GLYMA_04G167900, Chlorophyll a-b binding protein, chloroplastic, Glycine max [I1JWT9]

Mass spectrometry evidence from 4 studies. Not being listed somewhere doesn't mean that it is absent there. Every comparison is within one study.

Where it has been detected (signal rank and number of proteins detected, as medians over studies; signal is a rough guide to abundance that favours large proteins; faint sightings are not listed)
- leaf (Glycine max with Tetranychus urticae) | rank 150 of 840 (1 study)
- leaf | rank 560 of 1900 (3 studies, 150 to 1100)
- root | rank 3900 of 5500 (1 study)